**Arabidopsis thaliana At2g32850 (non-specific serine/threonine protein kinase)**

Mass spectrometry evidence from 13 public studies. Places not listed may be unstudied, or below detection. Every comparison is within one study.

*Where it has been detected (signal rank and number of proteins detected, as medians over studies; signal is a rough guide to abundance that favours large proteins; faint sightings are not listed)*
* root | #2900 of 7100 (4 studies, 1800 to 4500)
* shoot | #3100 of 6100 (2 studies, 3000 to 3100)
* whole plant | #4000 of 8500 (2 studies, 3000 to 5100)
* seedling | #3800 of 6300 (3 studies, 2700 to 4000)

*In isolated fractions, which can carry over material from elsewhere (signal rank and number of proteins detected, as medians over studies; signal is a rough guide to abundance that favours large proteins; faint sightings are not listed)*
* rosette, apoplast | #27 of 780 (1 study)

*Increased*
* apoplastic cell wall-associated proteins extracted with CaCl2 from rosettes of Arabidopsis thaliana accession Col-0 | cold acclimation vs non-acclimated | 8x (n=4)
* Arabidopsis thaliana plants | nitrogen starvation vs control with nitrogen, in atg8 nine-gene mutant | 2.5x (n=4)

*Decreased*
* Arabidopsis thaliana Col-0 plants | carbon starvation vs control with carbon | 2.2x (n=4)

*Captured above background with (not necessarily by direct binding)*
* streptavidin-enriched biotinylated proteins from aerial parts of estradiol-induced transgenic Arabidopsis thaliana plants | MKK1-TurboID pull-down vs TurboID alone | quantified only in MKK1-TurboID (n=3)
* streptavidin-enriched biotinylated proteins from aerial parts of estradiol-induced transgenic Arabidopsis thaliana plants | MKK2-TurboID pull-down vs TurboID alone | quantified only in MKK2-TurboID (n=3)
* transgenic Arabidopsis thaliana seedlings expressing TurboID fusions, grown 16 days on 14N or 15N medium | BIN2-YFP-TurboID vs YFP-YFP-TurboID proximity labeling | 10x (n=2)
* streptavidin pull-downs of biotinylated proteins from 4-day-old Arabidopsis thaliana seedlings | PNET1-TurboID pull-down vs wild type | quantified only in PNET1-TurboID (n=2)